PACS1 (Phosphofurin acidic cluster sorting protein 1) in Homo sapiens [Q6VY07] (entries 1 to 248 of 746)

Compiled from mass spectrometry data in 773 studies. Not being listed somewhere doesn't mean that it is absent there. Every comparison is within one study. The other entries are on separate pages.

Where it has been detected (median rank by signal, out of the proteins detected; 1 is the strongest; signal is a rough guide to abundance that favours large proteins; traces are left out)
Burkitt lymphoma tumor | #410 of 4900 (1 study)
CD4+CCR6+ T cells | #580 of 5000 (1 study)
premotor cortex | #520 of 3700 (1 study)
prefrontal cortex | #790 of 8500 (1 study)
MCF7 and T47D cells | #770 of 7400 (1 study)
cortical organoids | #720 of 4900 (4 studies, 320 to 1900)
temporal cortex | #730 of 4800 (2 studies, 520 to 940)
substantia nigra | #750 of 5000 (2 studies, 580 to 930)
mesangial cells | #900 of 6800 (1 study)
naive T cells | #820 of 5400 (1 study)
hippocampal graft (Homo sapiens with Mus musculus) | #1000 of 7600 (1 study)
perirhinal cortex | #800 of 4900 (1 study)
CA1 region of hippocampus | #860 of 5300 (1 study)
peripheral blood mononuclear cells | #920 of 5900 (5 studies, 680 to 1600)
iPSC-derived neural cells | #1100 of 8300 (1 study)
iPSC-derived microglia | #970 of 6500 (3 studies, 910 to 2600)
memory T cells | #900 of 5500 (1 study)
iPSC-derived retinal pigment epithelium | #1100 of 7600 (1 study)
hippocampus | #820 of 4100 (4 studies, 690 to 940)
MRC-5 cells (Homo sapiens with Simian adenovirus Y25 with Severe acute respiratory syndrome coronavirus 2) | #980 of 5900 (1 study)
endothelial colony forming cells | #1200 of 8300 (1 study)
B cells | #690 of 2900 (3 studies, 390 to 740)
entorhinal cortex | #900 of 4800 (1 study)
renal proximal tubular epithelial cells (Homo sapiens with BK polyomavirus) | #1100 of 7500 (1 study)
renal proximal tubular epithelial cells | #1100 of 7500 (1 study)
iPSC-derived neuronal cells | #1200 of 7600 (1 study)
CD3+ T cells | #740 of 3100 (1 study)
LM2 cells | #1200 of 7400 (1 study)
OCI-Ly1 cells | #1200 of 7900 (1 study)
pleura | #1000 of 5500 (1 study)
middle temporal gyrus | #810 of 3200 (1 study)
LX-2 cells | #1200 of 7300 (2 studies, 630 to 1800)
medulloblastoma tumor | #1300 of 8300 (1 study)
MDA-MB-231-LM2 cells | #1100 of 5600 (1 study)
iPSC-derived cortical neurons | #1100 of 5500 (2 studies, 570 to 1600)
blood platelets | #740 of 2600 (4 studies, 450 to 1200)
prostate cancer organoids | #1300 of 7100 (1 study)
lentoid bodies | #1400 of 8700 (1 study)
Hs 578T cells | #1100 of 5500 (1 study)
ARPE-19 cells | #1200 of 6600 (2 studies, 1000 to 1400)
kidney tubular epithelial cells | #1500 of 9200 (1 study)
UPMM2 cells | #840 of 3000 (1 study)
CD4+ T cells | #1300 of 7700 (3 studies, 1000 to 4700)
nasal mucosa | #970 of 4000 (1 study)
CD8+ T cells | #770 of 2400 (2 studies, 590 to 950)
VCaP cells | #1300 of 6300 (2 studies, 960 to 1600)
UPMM3 cells | #920 of 3200 (1 study)
midbrain organoids | #1100 of 4400 (2 studies, 860 to 1300)
H441 cells | #1400 of 7700 (2 studies, 1400 to 1500)
skeletal muscle fibers | #880 of 2800 (2 studies, 540 to 1200)
chronic lymphocytic leukemia cells | #1000 of 3800 (3 studies, 880 to 1100)
conventional CD4+ T cells | #910 of 3000 (1 study)
urothelial cells (Homo sapiens with BK polyomavirus) | #1400 of 7500 (1 study)
sensorimotor cortex | #960 of 3200 (1 study)
urothelial cells | #1500 of 7500 (1 study)
platelets | #1000 of 3300 (6 studies, 580 to 1100)
cerebral cortex | #1300 of 5500 (5 studies, 770 to 1700)
HFFF-TERT fibroblasts (Homo sapiens with human cytomegalovirus) | #1400 of 5800 (1 study)
regulatory T cells | #990 of 3100 (1 study)
1BR3-hTERT cells | #1600 of 7400 (1 study)
pancreas | #1500 of 6300 (2 studies, 1300 to 1600)
NCI-H1568 cells | #1600 of 7200 (1 study)
cancer-associated fibroblasts | #1600 of 6700 (2 studies, 1000 to 2100)
iPSC-derived endothelial cells | #1600 of 6700 (1 study)
iPSC-derived astrocytes | #1600 of 6900 (2 studies, 1500 to 1800)
HFFF-TERT fibroblasts | #1600 of 6900 (2 studies, 1500 to 1700)
iPSC-derived neurons | #1600 of 6900 (5 studies, 1200 to 5500)
Hep3B2.1-7 cells | #1600 of 6600 (1 study)
HFFF-TERT fibroblasts (Homo sapiens with Vaccinia virus) | #1700 of 6900 (2 studies, 1600 to 1700)
induced neurons | #1600 of 6700 (4 studies, 650 to 2000)
iPSC-derived cardiomyocytes | #1600 of 6000 (7 studies, 1200 to 4000)
intestine | #1000 of 2600 (1 study)
cerebellum | #1200 of 3700 (5 studies, 970 to 1900)
cholangiocytes | #1800 of 7500 (1 study)
bronchoalveolar lavage fluid | #1400 of 4600 (1 study)
cardiac microtissue | #1200 of 3300 (1 study)
mature monocyte-derived dendritic cells (Homo sapiens with human herpesvirus 1) | #1300 of 3800 (1 study)
CD4+ CAR-T cells | #1500 of 5100 (1 study)
fibroblasts (Homo sapiens with Murine respirovirus) | #1800 of 7300 (1 study)
SNU-423 cells | #1700 of 6600 (1 study)
monocyte-derived mature dendritic cells | #1300 of 3900 (1 study)
heart left ventricle | #1800 of 6800 (2 studies, 1400 to 2100)
SEM cells | #1900 of 8100 (1 study)
Calu-3 cells (Homo sapiens with Severe acute respiratory syndrome coronavirus 2) | #1800 of 7400 (3 studies, 1100 to 3300)
right atrium | #1500 of 5200 (2 studies, 1200 to 1900)
mature monocyte-derived dendritic cells | #1300 of 3800 (1 study)
Ishikawa cells | #1800 of 6800 (1 study)
Purkinje cells | #1300 of 3400 (1 study)
Panc 10.05 cells | #1600 of 5500 (1 study)
SK-N-SH cells (Homo sapiens with Severe acute respiratory syndrome coronavirus 2) | #1500 of 4600 (1 study)
monocyte-derived mature dendritic cells (Homo sapiens with Human alphaherpesvirus 1) | #1400 of 3900 (1 study)
mature monocyte-derived dendritic cells (Homo sapiens with human herpesvirus 2) | #1400 of 3800 (1 study)
hepatic stellate cells | #1800 of 6400 (1 study)
MRC-5 cells | #1500 of 4700 (2 studies, 930 to 2100)
tumor | #1700 of 6200 (1 study)
skin tumor | #1800 of 6500 (1 study)
vertebra bone marrow | #1600 of 5400 (1 study)
articular chondrocytes | #1900 of 7200 (1 study)
iPSC-derived dopaminergic neurons | #2100 of 8800 (1 study)
BT-474 cells | #1700 of 5800 (4 studies, 580 to 3100)
TT cells | #2000 of 8100 (1 study)
monocyte-derived mature dendritic cells (Homo sapiens with Human alphaherpesvirus 2) | #1400 of 3900 (1 study)
metastatic pancreatic ductal adenocarcinoma tumor | #1900 of 7000 (1 study)
blood neutrophils | #1400 of 3900 (8 studies, middle half 1100 to 1600)
HFFF-TERT fibroblasts (Homo sapiens with Human betaherpesvirus 5) | #1800 of 6200 (1 study)
T47D cells | #1700 of 5200 (6 studies, 760 to 2100)
MDA-MB-415 cells | #1500 of 4000 (1 study)
frontal cortex | #1500 of 3900 (4 studies, 900 to 2000)
neutrophils | #1300 of 3100 (4 studies, 1200 to 2200)
temporal lobe | #1400 of 3800 (1 study)
MAST109 cells | #2200 of 8700 (1 study)
pancreatic tumor | #2100 of 8200 (2 studies, 1900 to 2400)
HaCaT cells (Homo sapiens with Human alphaherpesvirus 1) | #1800 of 5800 (1 study)
iPSC-derived midbrain dopaminergic neurons | #2000 of 6800 (2 studies, 1700 to 2200)
coronary artery smooth muscle cells | #1400 of 3600 (2 studies, 1100 to 1800)
THP-1 macrophages (Homo sapiens with Vaccinia virus) | #2000 of 7200 (1 study)
mesenchymal stem cells | #1900 of 6300 (3 studies, 1600 to 1900)
D283 Med cells | #2400 of 9600 (1 study)
Mast97 cells | #2300 of 8700 (1 study)
BJ-5ta cells | #1900 of 6400 (1 study)
placenta barrier model | #2000 of 7000 (1 study)
HFE145 cells | #1200 of 2400 (1 study)
glioblastoma tumor | #1400 of 3100 (1 study)
KCNR cells | #2300 of 8700 (1 study)
dentate gyrus | #1700 of 4900 (1 study)
testis | #1900 of 5700 (1 study)
stem cell-derived cardiomyocyte aggregates | #1600 of 4000 (1 study)
SKOV3-IP1 cells | #2000 of 6300 (1 study)
T cells | #1700 of 4600 (4 studies, 610 to 2300)
A549-hACE2 cells (Homo sapiens with Severe acute respiratory syndrome coronavirus 2) | #2000 of 6700 (1 study)
A549-hACE2 cells | #2100 of 6700 (1 study)
brain | #1700 of 4500 (4 studies, 920 to 2100)
medulloblastoma | #2200 of 7700 (2 studies, 1300 to 3100)
monocyte-derived macrophages | #1900 of 5700 (4 studies, 930 to 3200)
CD8+ T cell clones | #1300 of 2800 (1 study)
macrophages | #1500 of 3600 (2 studies, 1100 to 2000)
low-grade serous ovarian carcinoma cell lines | #1900 of 5500 (1 study)
CD34+ hematopoietic stem/progenitor cells | #2100 of 7000 (1 study)
tonsil | #1800 of 5000 (1 study)
motor cortex | #1400 of 3000 (1 study)
skin-derived mast cells | #1600 of 4100 (1 study)
triple-negative breast cancer cells | #1200 of 2300 (1 study)
amygdala | #1100 of 1700 (1 study)
anterior lens capsule | #1900 of 5500 (1 study)
tear fluid | #1500 of 3200 (2 studies, 1400 to 1500)
olfactory bulb | #1400 of 3000 (2 studies)
dorsolateral prefrontal cortex | #1400 of 2800 (1 study)
A-498 cells | #2200 of 7400 (1 study)
left atrium | #1900 of 5300 (1 study)
dermal fibroblasts | #2000 of 5300 (10 studies, middle half 1700 to 2300)
HPAC cells | #2100 of 6100 (1 study)
pancreatic islets | #1800 of 4700 (3 studies, 1600 to 2500)
A549 cells | #2300 of 7200 (19 studies, middle half 1900 to 2600)
cerebral organoids | #2200 of 6500 (6 studies, 2000 to 4000)
A549 cells (Homo sapiens with Simian adenovirus Y25 with Severe acute respiratory syndrome coronavirus 2) | #2200 of 6400 (1 study)
RERF-LC-KJ cells | #1500 of 3300 (1 study)
neurons | #2100 of 5800 (1 study)
OECM-1 cells | #2200 of 6700 (1 study)
MEG-01 cells | #2300 of 7300 (2 studies, 1900 to 2700)
hTERT RPE-1 cells | #2300 of 7100 (3 studies, 1700 to 2700)
lung | #2300 of 7300 (4 studies, 2000 to 2800)
breast tumor | #1900 of 4700 (4 studies, 1300 to 2300)
glioblastoma cells | #2300 of 7200 (3 studies, 1300 to 3400)
SK-BR-3 cells | #2100 of 5700 (2 studies, 1200 to 2900)
Calu-3 cells | #2400 of 7400 (2 studies, 1100 to 3700)
synovial fibroblasts | #2100 of 6000 (1 study)
trophectoderm stem cells | #1500 of 3000 (1 study)
fibroblasts | #2300 of 6800 (5 studies, 1800 to 5200)
H1299 cells | #2400 of 7300 (3 studies, 2100 to 2800)
NCI-H660 cells | #2700 of 9500 (1 study)
THP-1 macrophages | #2100 of 5500 (3 studies, 1800 to 3800)
SNU-387 cells | #2200 of 6300 (2 studies, 1200 to 3300)
synovial membrane | #2300 of 7000 (1 study)
ovarian tumor | #2400 of 7300 (3 studies, 2300 to 3100)
iPSC-derived astrocytes (Homo sapiens with JC polyomavirus) | #2500 of 7600 (1 study)
exocrine pancreas | #2200 of 5800 (2 studies, 1700 to 2600)
HFF-1 cells | #2100 of 5400 (3 studies, 1900 to 2500)
RPE1 cells | #1900 of 4600 (3 studies, 1100 to 2300)
U-87 MG cells | #2600 of 7900 (2 studies, 2400 to 2700)
KBM-7 cells | #2500 of 7500 (1 study)
A549 cells (Homo sapiens with Influenza B virus) | #2100 of 5300 (1 study)
myoblasts | #1700 of 3400 (1 study)
microglia | #2500 of 7200 (1 study)
iPSC-derived cardiac cells | #2400 of 6800 (1 study)
pluripotent stem cell-derived neurons | #1800 of 4100 (1 study)
white matter | #1700 of 3600 (3 studies, 890 to 2000)
NCI-H1975 cells | #2600 of 7900 (1 study)
granulosa cells | #2100 of 5200 (2 studies, 1200 to 3000)
cortical neurons | #1300 of 2200 (1 study)
SCC13 cells | #1900 of 4400 (1 study)
myoblasts (Homo sapiens with Zika virus) | #1700 of 3300 (1 study)
keratinocytes | #1900 of 4400 (2 studies, 1600 to 2200)
RCC4 cells | #2300 of 6300 (1 study)
iPSC-derived cardioids | #2000 of 4600 (1 study)
monocytes | #1800 of 3900 (1 study)
parietal cortex | #1800 of 3700 (1 study)
BJ fibroblasts | #1500 of 2500 (1 study)
CD8+ CAR-T cells | #2400 of 6400 (1 study)
liver endothelial cells | #2700 of 8400 (1 study)
kidney tubulointerstitium | #2400 of 6800 (1 study)
melanoma | #2500 of 7400 (2 studies, 1700 to 3400)
BT-549 cells | #2500 of 7000 (3 studies, 1100 to 2500)
OVCAR-8 cells | #2400 of 6300 (2 studies, 1500 to 3200)
skull bone marrow | #2000 of 4300 (1 study)
spleen | #1700 of 3200 (1 study)
blood outgrowth endothelial cells | #2700 of 8300 (1 study)
osteoblasts | #2500 of 7100 (1 study)
LNCaP AI cells | #2400 of 6700 (1 study)
liver metastasis | #2500 of 7000 (1 study)
NCI-H838 cells | #1700 of 3100 (1 study)
MDA-MB-231 cells | #2200 of 5700 (22 studies, middle half 1900 to 2600)
EBC-1 cells | #2500 of 7100 (1 study)
valve interstitial cells | #2600 of 7600 (1 study)
cardiac organoids | #2200 of 5200 (2 studies, 1700 to 2700)
HFFF2 cells | #2500 of 6700 (1 study)
podocytes | #1500 of 2400 (1 study)
Huh7 cells | #2600 of 7700 (6 studies, 1900 to 3800)
lung endothelial cells | #2800 of 8500 (1 study)
lung tumor | #2500 of 6600 (3 studies, 2100 to 3900)
kidney endothelial cells | #2800 of 8500 (1 study)
occipital cortex | #1900 of 3800 (1 study)
cardiac endothelial cells | #2800 of 8400 (1 study)
GAMG cells | #2600 of 7000 (2 studies, 2300 to 2800)
foreskin fibroblasts | #2600 of 7200 (1 study)
aortic smooth muscle cells | #2200 of 5300 (1 study)
liver sinusoidal endothelial cells | #2500 of 6800 (1 study)
bone marrow mesenchymal stromal cells | #2200 of 4800 (2 studies, 2100 to 2200)
A549 cells (Homo sapiens with Severe acute respiratory syndrome coronavirus 2) | #2400 of 6000 (2 studies, 2300 to 2500)
LGG275 astrocytoma cells | #2300 of 5300 (1 study)
skin fibroblasts | #2000 of 4300 (8 studies, middle half 1400 to 2300)
retinal pigment epithelium | #2600 of 7100 (1 study)
VL-17A cells | #2400 of 6100 (1 study)
cardiac fibroblasts | #2000 of 3900 (1 study)
interventricular septum | #2300 of 5400 (1 study)
kidney cortex | #2500 of 6200 (1 study)
A549 cells (Homo sapiens with Human adenovirus C serotype 5) | #2300 of 5600 (1 study)
MCF-7 cells | #2400 of 5900 (23 studies, middle half 1800 to 2700)
induced regulatory T cells | #1800 of 3500 (1 study)
brainstem | #2000 of 4000 (1 study)
HLE-B3 cells | #2100 of 4600 (1 study)
choroid plexus organoids | #2500 of 6300 (1 study)
soleus muscle | #2400 of 5800 (1 study)
pelvis bone marrow | #2400 of 5500 (1 study)
dental pulp stem cells | #2100 of 4400 (1 study)
Caco-2 cells | #2700 of 7100 (2 studies, 2600 to 2800)
RPMI-8226 cells | #2500 of 6200 (2 studies, 2100 to 3000)
Kasumi-1 cells | #2200 of 4500 (3 studies, 1300 to 2900)
prostate tumor orthograft (Homo sapiens with Mus musculus) | #1800 of 3100 (1 study)